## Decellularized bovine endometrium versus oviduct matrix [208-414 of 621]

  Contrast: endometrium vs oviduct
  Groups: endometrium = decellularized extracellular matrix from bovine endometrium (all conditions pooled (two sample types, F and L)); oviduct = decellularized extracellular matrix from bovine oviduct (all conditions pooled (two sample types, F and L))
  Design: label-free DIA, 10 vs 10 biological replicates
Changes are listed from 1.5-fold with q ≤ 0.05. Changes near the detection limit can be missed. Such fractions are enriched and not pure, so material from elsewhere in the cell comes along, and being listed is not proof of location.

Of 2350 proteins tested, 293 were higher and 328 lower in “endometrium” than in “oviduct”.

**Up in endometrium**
  SELENOO Selenoprotein O [G3X686] — 2.2x, 9/9 agree
  CUTC Copper homeostasis protein cutC homolog [H7BWV5] — 2.2x, 9/9 agree
  RCC1 Regulator of chromosome condensation 1 [A0A3Q1LX10] — 2.2x, 8/8 agree
  PNKP Polynucleotide kinase 3'-phosphatase [F1N3Q9] — 2.2x, 4/4 agree
  PLBD2 Putative phospholipase B-like 2 [Q2KIY5] — 2.2x, 10/10 agree
  CCN5 Cellular communication network factor 5 [F1N0A1] — 2.2x, 8/10 agree
  SHMT2 Serine hydroxymethyltransferase, mitochondrial [Q3SZ20] — 2.2x, 8/9 agree
  U2AF2 Splicing factor U2AF subunit [Q24JZ8] — 2.2x, 10/10 agree
  SNRNP40 U5 small nuclear ribonucleoprotein 40 kDa protein [Q2HJH6] — 2.2x, 7/7 agree
  ANPEP Aminopeptidase N [P79098] — 2.2x, 10/10 agree
  F2 Prothrombin [P00735] — 2.2x, 10/10 agree
  G3N0V0 Uncharacterized protein — 2.2x, 9/10 agree
  CPSF7 Cleavage and polyadenylation specific factor 7 [F1MU62] — 2.1x, 10/10 agree
  LSM6 LSM6 homolog, U6 small nuclear RNA and mRNA degradation associated [Q148G9] — 2.1x, 9/10 agree
  A0A6B9SE14 Ig heavy chain variable region — 2.1x, 7/9 agree
  PAK1IP1 p21-activated protein kinase-interacting protein 1 [Q5EA99] — 2.1x, 3/3 agree
  TAP1 TAP1 protein [A6QPZ6] — 2.1x, 4/5 agree
  SRSF4 SFRS4 protein [A7MB38] — 2.1x, 7/7 agree
  ZBTB20 Zinc finger and BTB domain containing 20 [A0A3Q1MWJ3] — 2.1x, 9/10 agree
  ERC1 ELKS/RAB6-interacting/CAST family member 1 [A0A3Q1LTK7] — 2.1x, 10/10 agree
  PLG Plasminogen [P06868] — 2.1x, 10/10 agree
  COL1A2 Collagen alpha-2(I) chain [P02465] — 2.1x, 9/10 agree
  RAD21 Double-strand-break repair protein rad21 homolog [Q3SWX9] — 2.1x, 6/8 agree
  SEPTIN3 Neuronal-specific septin-3 [Q08DM7] — 2.1x, 8/9 agree
  AARS2 Alanine--tRNA ligase [F1MKA6] — 2.1x, 6/6 agree
  PPP1R9B Protein phosphatase 1 regulatory subunit 9B [A0A3Q1M3I7] — 2.1x, 8/8 agree
  CP Ceruloplasmin [A0A3Q1NJB1] — 2.1x, 9/10 agree
  APOA4 Apolipoprotein A-IV [Q32PJ2] — 2.1x, 9/10 agree
  POLDIP2 DNA polymerase delta interacting protein 2 [A5D9H9] — 2x, 8/8 agree
  ITIH4 Inter-alpha-trypsin inhibitor heavy chain H4 [Q3T052] — 2x, 9/10 agree
  SMC1A Structural maintenance of chromosomes protein 1A [O97593] — 2x, 7/8 agree
  NFYC Nuclear transcription factor Y subunit gamma [Q5E9X1] — 2x, 9/9 agree
  PRPF19 Pre-mRNA-processing factor 19 [Q08E38] — 2x, 10/10 agree
  PRPF38A Pre-mRNA-splicing factor 38A [Q0P5I6] — 2x, 8/8 agree
  HDAC3 Histone deacetylase 3 [F1N0W0] — 2x, 10/10 agree
  ANXA2 Annexin A2 [P04272] — 2x, 8/10 agree
  PRPF4 U4/U6 small nuclear ribonucleoprotein Prp4 [Q3MHE2] — 2x, 8/8 agree
  A0A3Q1LFQ2 Uncharacterized protein — 2x, 10/10 agree
  KNG1 Kininogen-1 [P01044] — 2x, 9/10 agree
  SRSF1 Serine/arginine-rich splicing factor 1 [Q0VCY7] — 2x, 8/9 agree
  MCM7 DNA replication licensing factor MCM7 [Q3ZBH9] — 2x, 5/6 agree
  IKBIP Inhibitor of nuclear factor kappa-B kinase-interacting protein [A2VE53] — 2x, 6/6 agree
  CELF1 CUGBP Elav-like family member 1 [A0A3Q1MNY3] — 2x, 10/10 agree
  HRG Histidine-rich glycoprotein [F1MKS5] — 2x, 9/10 agree
  API5 Apoptosis inhibitor 5 [E1BEI0] — 2x, 9/10 agree
  C8B Complement component 8 subunit beta [F1N102] — 2x, 6/6 agree
  UACA Uveal autoantigen with coiled-coil domains and ankyrin repeats protein [Q8HYY4] — 2x, 5/6 agree
  CTNNBL1 Beta-catenin-like protein 1 [O62703] — 2x, 8/9 agree
  QKI KH domain-containing RNA-binding protein QKI [Q5W9D7] — 2x, 10/10 agree
  EXOSC2 Exosome complex component RRP4 [Q2KID0] — 2x, 10/10 agree
  EXOC7 Exocyst complex component 7 [A0A3Q1MNT5] — 2x, 4/4 agree
  IFI16 Uncharacterized protein [A0A3Q1MUY5] — 2x, 6/6 agree
  DNM1 Dynamin-1 [Q08DF4] — 2x, 10/10 agree
  PABPC4 Polyadenylate-binding protein [A4IFC3] — 2x, 8/8 agree
  C6 Complement component C6 [Q29RU4] — 2x, 10/10 agree
  EMD EMD protein [Q3SX08] — 2x, 10/10 agree
  CDH11 Cadherin 11 [A2VDQ6] — 2x, 9/9 agree
  LOC100141266 Tubulin alpha chain [F1MNF8] — 1.9x, 10/10 agree
  FUBP1 Far upstream element binding protein 1 [A0A3Q1LM31] — 1.9x, 10/10 agree
  SET SET nuclear oncogene [Q2TBR3] — 1.9x, 10/10 agree
  RAI14 Retinoic acid induced 14 [A0A3Q1MIZ7] — 1.9x, 9/9 agree
  LMNB2 Lamin B2 [F1MJI7] — 1.9x, 10/10 agree
  RNPS1 RNA-binding protein with serine-rich domain 1 [A6QR16] — 1.9x, 10/10 agree
  SAFB2 Scaffold attachment factor B2 [E1BDE7] — 1.9x, 7/8 agree
  SARDH Sarcosine dehydrogenase [E1BB28] — 1.9x, 5/5 agree
  APOA1 Apolipoprotein A-I [P15497] — 1.9x, 9/10 agree
  FUBP3 FUBP3 protein [A6QP83] — 1.9x, 9/10 agree
  PTGR3 Prostaglandin reductase-3 [Q24K16] — 1.9x, 9/9 agree
  GOLGA3 Golgin A3 [E1B970] — 1.9x, 8/9 agree
  A0A3Q1LI44 Ig-like domain-containing protein — 1.9x, 8/10 agree
  HNRNPH3 Heteroous nuclear ribonucleoprotein H3 [E1BB17] — 1.9x, 8/10 agree
  DCP1A 5'-(N(7)-methylguanosine 5'-triphospho)-[mRNA] hydrolase [A7MAZ9] — 1.9x, 4/5 agree
  IRF2BP1 Uncharacterized protein [A0A3Q1MMU1] — 1.9x, 7/7 agree
  CPXM1 CPXM1 protein [A3KN30] — 1.9x, 9/9 agree
  P3H1 Procollagen-proline 3-dioxygenase [A4FUY3] — 1.9x, 7/8 agree
  PLPBP Pyridoxal phosphate homeostasis protein [Q3T0G5] — 1.9x, 5/5 agree
  GLUD1 Glutamate dehydrogenase 1, mitochondrial [P00366] — 1.9x, 9/10 agree
  KANK3 KN motif and ankyrin repeat domains 3 [E1BNU3] — 1.9x, 10/10 agree
  AES AES protein [Q3SYY6] — 1.8x, 8/9 agree
  LSM3 U6 snRNA-associated Sm-like protein LSm3 [Q32PE9] — 1.8x, 10/10 agree
  SNRPB Small nuclear ribonucleoprotein-associated protein B' [Q58DW4] — 1.8x, 10/10 agree
  BCAS2 Pre-mRNA-splicing factor SPF27 [Q5E9D4] — 1.8x, 9/10 agree
  CGNL1 Cingulin like 1 [G5E5V6] — 1.8x, 7/7 agree
  ACTL6A ACTL6A protein [A4IFJ8] — 1.8x, 9/10 agree
  HNRNPR HNRNPR protein [A3KMV6] — 1.8x, 8/10 agree
  POLR1C DNA-directed RNA polymerases I and III subunit RPAC1 [Q32L22] — 1.8x, 10/10 agree
  MYO6 Unconventional myosin-VI [E1BPK6] — 1.8x, 8/10 agree
  SEPTIN5 Septin-5 [Q0VC68] — 1.8x, 10/10 agree
  FHL2 Four and a half LIM domains protein 2 [Q2KI95] — 1.8x, 9/10 agree
  ALDH18A1 Delta-1-pyrroline-5-carboxylate synthase [Q2KJH7] — 1.8x, 9/9 agree
  SFPQ Splicing factor proline and glutamine rich [E1BQ37] — 1.8x, 10/10 agree
  GAS7 Growth arrest specific 7 [A0A3Q1M5P1] — 1.8x, 10/10 agree
  IGF2 Insulin-like growth factor 2 [P07456] — 1.8x, 9/9 agree
  SNX33 Sorting nexin [E1BHK6] — 1.8x, 7/8 agree
  SMARCB1 SWI/SNF-related matrix-associated actin-dependent regulator of chromatin subfamily B member 1 [Q5BIN2] — 1.8x, 10/10 agree
  LMO4 LIM domain transcription factor LMO4 [Q3SWZ8] — 1.8x, 9/10 agree
  AKAP8L A-kinase anchoring protein 8 like [A0A3Q1LXQ9] — 1.8x, 8/9 agree
  EXOSC8 Exosome complex component RRP43 [Q2KHU3] — 1.8x, 8/10 agree
  B2M Beta-2-microglobulin [P01888] — 1.8x, 9/9 agree
  P82943 Regakine-1 — 1.8x, 10/10 agree
  ADGRE5 Adhesion G protein-coupled receptor E5 [Q8SQA4] — 1.8x, 7/7 agree
  NDRG1 Protein NDRG1 [Q3SYX0] — 1.8x, 8/8 agree
  SRRT Serrate RNA effector molecule homolog [A4IFB1] — 1.8x, 10/10 agree
  RPA1 Replication protein A subunit [Q0VCV0] — 1.8x, 8/10 agree

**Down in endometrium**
  TPPP3 Tubulin polymerization-promoting protein family member 3 [Q3ZCC8] — 3x, 10/10 agree
  VAT1L Vesicle amine transport 1 like [Q29RL6] — 3x, 2/2 agree
  DPT Dermatopontin [P19427] — 3x, 10/10 agree
  NMRAL1 NmrA-like family domain-containing protein 1 [Q0VCN1] — 3x, 4/4 agree
  APRT Adenine phosphoribosyltransferase [Q56JW4] — 3x, 3/3 agree
  EHBP1L1 EH domain binding protein 1 like 1 [E1BL45] — 3x, 2/2 agree
  ATP2B1 Calcium-transporting ATPase [A0A3Q1MDH1] — 3x, 4/4 agree
  RHEB GTP-binding protein Rheb [Q56JV3] — 2.9x, 5/5 agree
  HK1 Hexokinase [A0A3Q1M0F0] — 2.9x, 6/6 agree
  AASDHPPT 4'-phosphopantetheinyl transferase [A0A3Q1LL63] — 2.9x, 7/7 agree
  TSC22D1 TSC22 domain family protein 1 [Q3MHL6] — 2.9x, 5/5 agree
  ATIC Bifunctional purine biosynthesis protein ATIC [Q0VCK0] — 2.8x, 8/8 agree
  PGM5 PGM5 protein [A6QNJ7] — 2.8x, 10/10 agree
  ITIH1 Inter-alpha-trypsin inhibitor heavy chain H1 [Q0VCM5] — 2.8x, 10/10 agree
  A0A3Q1LWR2 Dystrophin — 2.8x, 3/3 agree
  IAH1 Isoamyl acetate-hydrolyzing esterase 1 homolog [Q3SZ16] — 2.8x, 3/3 agree
  TPT1 Translationally-controlled tumor protein [Q5E984] — 2.7x, 4/4 agree
  CISD1 CDGSH iron-sulfur domain-containing protein 1 [Q3ZBU2] — 2.7x, 3/3 agree
  TGFBI Transforming growth factor-beta-induced protein ig-h3 [P55906] — 2.7x, 10/10 agree
  LIMD1 LIM domain-containing protein 1 [G5E5X0] — 2.7x, 5/5 agree
  GYG1 Glycogenin 1 [A0A3Q1NLJ5] — 2.7x, 8/8 agree
  MDH1 Malate dehydrogenase, cytoplasmic [Q3T145] — 2.6x, 4/4 agree
  TNS1 Tensin-1 [Q9GLM4] — 2.6x, 10/10 agree
  S100A13 Protein S100-A13 [P79342] — 2.6x, 4/4 agree
  VTN Vitronectin [Q3ZBS7] — 2.6x, 9/10 agree
  CTPS1 CTP synthase [A0JNE9] — 2.6x, 2/2 agree
  G5E513 Ig mu chain C region — 2.6x, 9/10 agree
  MYH14 Myosin heavy chain 14 [F1MM57] — 2.6x, 9/9 agree
  CHORDC1 Cysteine and histidine-rich domain-containing protein 1 [Q29RL2] — 2.6x, 4/4 agree
  ITGA1 Integrin subunit alpha 1 [F1MMN6] — 2.6x, 9/10 agree
  ARL3 ADP-ribosylation factor-like protein 3 [Q2TBW6] — 2.5x, 10/10 agree
  TPM2 Tropomyosin beta chain [Q5KR48] — 2.5x, 9/9 agree
  PCMT1 Protein-L-isoaspartate(D-aspartate) O-methyltransferase [P15246] — 2.5x, 9/9 agree
  TSKU TSKU protein [A7E318] — 2.5x, 3/3 agree
  LAMC1 Laminin subunit gamma 1 [F1MD77] — 2.5x, 10/10 agree
  DCXR L-xylulose reductase [Q1JP75] — 2.5x, 8/8 agree
  POC5 Centrosomal protein POC5 [A6QPV5] — 2.5x, 2/2 agree
  ZYX Zyxin [Q08DQ6] — 2.5x, 10/10 agree
  GALK1 Galactokinase [A6H768] — 2.5x, 6/6 agree
  SELENBP1 Methanethiol oxidase [Q2KJ32] — 2.4x, 10/10 agree
  MYL9 Myosin regulatory light polypeptide 9 [Q5E9E2] — 2.4x, 9/10 agree
  BCKDHB 2-oxoisovalerate dehydrogenase subunit beta, mitochondrial [P21839] — 2.4x, 5/5 agree
  PRKCA Protein kinase C alpha type [P04409] — 2.4x, 2/2 agree
  NDUFA9 NADH dehydrogenase [ubiquinone] 1 alpha subcomplex subunit 9, mitochondrial [P34943] — 2.4x, 2/2 agree
  SPP2 Secreted phosphoprotein 24 [Q27967] — 2.4x, 5/6 agree
  DCLK1 DCLK1 protein [A8E644] — 2.4x, 10/10 agree
  HSPB6 Heat shock protein beta-6 [Q148F8] — 2.3x, 10/10 agree
  ATP5MF ATP synthase F(0) complex subunit f, mitochondrial [Q28851] — 2.3x, 9/9 agree
  ATP5F1D ATP synthase F(1) complex subunit delta, mitochondrial [P05630] — 2.3x, 6/8 agree
  HOOK2 Hook microtubule tethering protein 2 [E1BI15] — 2.3x, 5/5 agree
  SUGT1 Protein SGT1 homolog [Q2KIK0] — 2.3x, 6/6 agree
  SCCPDH Saccharopine dehydrogenase-like oxidoreductase [Q3T067] — 2.3x, 3/3 agree
  PLS3 Plastin-3 [A7E3Q8] — 2.3x, 8/8 agree
  PDIA4 Protein disulfide-isomerase A4 [Q29RV1] — 2.3x, 8/9 agree
  JCHAIN Immunoglobulin J chain [Q3SYR8] — 2.3x, 9/10 agree
  PPP2R2A Serine/threonine-protein phosphatase 2A 55 kDa regulatory subunit B [A0A3Q1MVS3] — 2.3x, 10/10 agree
  KLK1 Glandular kallikrein [Q6H320] — 2.3x, 7/9 agree
  RPL18 Large ribosomal subunit protein eL18 [Q5E973] — 2.3x, 4/5 agree
  FERMT2 FERMT2 protein [A7MB21] — 2.3x, 10/10 agree
  RAB28 Ras-related protein Rab-28 [Q3SWY9] — 2.3x, 2/2 agree
  TES Testin [Q2YDE9] — 2.2x, 10/10 agree
  HSPH1 Heat shock protein 105 kDa [Q0IIM3] — 2.2x, 5/5 agree
  PDLIM4 PDZ and LIM domain protein 4 [Q3T005] — 2.2x, 10/10 agree
  COL6A2 Collagen type VI alpha 2 chain [F1MKG2] — 2.2x, 9/10 agree
  CRYZL1 Quinone oxidoreductase-like protein 1 [Q59A28] — 2.2x, 7/8 agree
  ATP2B4 Plasma membrane calcium-transporting ATPase 4 [D3K0R6] — 2.2x, 5/5 agree
  SAA4 Serum amyloid A-4 protein [Q32L76] — 2.2x, 4/5 agree
  ANGPT4 Angiopoietin-4 [Q24K15] — 2.2x, 4/5 agree
  KRT7 Keratin, type II cytoskeletal 7 [Q29S21] — 2.2x, 10/10 agree
  NUDC Nuclear migration protein nudC [Q17QG2] — 2.2x, 10/10 agree
  NID1 NID1 protein [A6QNS6] — 2.2x, 9/10 agree
  CAV1 Caveolin-1 [P79132] — 2.2x, 7/8 agree
  TNC Tenascin C [A0A3Q1LLF1] — 2.2x, 9/10 agree
  LCP1 Lymphocyte cytosolic protein 1 [A0A3Q1LSN0] — 2.2x, 5/5 agree
  MSRB3 Peptide-methionine (R)-S-oxide reductase [A0A3Q1N329] — 2.2x, 3/3 agree
  EIF4A2 Eukaryotic initiation factor 4A-II [Q3SZ65] — 2.2x, 8/8 agree
  BDH2 Dehydrogenase/reductase SDR family member 6 [Q3T046] — 2.1x, 7/7 agree
  KCTD12 Potassium channel tetramerization domain containing 12 [G3N3D4] — 2.1x, 8/8 agree
  COL6A1 Collagen type VI alpha 1 chain [E1BI98] — 2.1x, 10/10 agree
  LIMS2 LIM and senescent cell antigen-like-containing domain protein 2 [Q2KJ33] — 2.1x, 9/9 agree
  MYL3 Myosin light chain 3 [P85100] — 2.1x, 10/10 agree
  COL15A1 Collagen type XV alpha 1 chain [A0A3Q1LXM2] — 2.1x, 10/10 agree
  VCAN Versican core protein [P81282] — 2.1x, 9/10 agree
  TARS1 Threonine--tRNA ligase 1, cytoplasmic [Q3ZBV8] — 2.1x, 4/5 agree
  DNASE1 Deoxyribonuclease-1 [P00639] — 2.1x, 8/10 agree
  MFGE8 Lactadherin [Q95114] — 2.1x, 8/8 agree
  KRT18 KRT18 protein [F6S1Q0] — 2.1x, 10/10 agree
  BAG3 BAG3 protein [A2VE51] — 2.1x, 10/10 agree
  LTBP1 Latent transforming growth factor beta binding protein 1 [A0A3Q1N2U0] — 2.1x, 7/8 agree
  EMILIN1 Elastin microfibril interfacer 1 [E1BLS8] — 2.1x, 9/10 agree
  NEK7 NIMA related kinase 7 [A0A3Q1M4K7] — 2.1x, 6/6 agree
  LAMB2 Laminin, beta 2 (laminin S) [E1BDK6] — 2.1x, 9/10 agree
  NQO1 NAD(P)H quinone dehydrogenase 1 [A0A3Q1MK02] — 2.1x, 6/6 agree
  IFT22 Intraflagellar transport protein 22 homolog [Q5E9J4] — 2.1x, 9/10 agree
  CARHSP1 Calcium regulated heat stable protein 1 [Q2NKU4] — 2x, 7/7 agree
  ABCE1 ABCE1 protein [A4IFE6] — 2x, 4/4 agree
  HSPA5 Endoplasmic reticulum chaperone BiP [Q0VCX2] — 2x, 10/10 agree
  SAR1A Small COPII coat GTPase SAR1A [Q3T0D7] — 2x, 7/7 agree
  KCTD14 Potassium channel tetramerization domain containing 14 [F1MDD6] — 2x, 5/5 agree
  LAMA4 Laminin subunit alpha 4 [A0A3Q1LGL7] — 2x, 9/10 agree
  OSTF1 Osteoclast-stimulating factor 1 [Q8MJ50] — 2x, 5/5 agree
  PTGR1 Prostaglandin reductase 1 [Q3SZJ4] — 2x, 3/3 agree
  EPPK1 Epiplakin 1 [A0A3Q1LMV9] — 2x, 7/7 agree